## XP_001929185.1, eukaryotic translation initiation factor 2 subunit 2 in Sus scrofa

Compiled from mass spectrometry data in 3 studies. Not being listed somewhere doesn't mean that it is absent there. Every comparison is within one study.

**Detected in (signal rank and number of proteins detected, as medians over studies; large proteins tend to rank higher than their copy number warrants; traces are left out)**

muscle satellite cells [rank 630 of 2700 (1 study)]
skeletal muscle [rank 760 of 2100 (1 study)]
triceps brachii muscle [rank 580 of 950 (1 study)]
skeletal muscle (thigh) [rank 800 of 1700 (1 study)]
skeletal muscle (upper arm) [rank 860 of 1600 (1 study)]
heart [rank 1000 of 1700 (1 study)]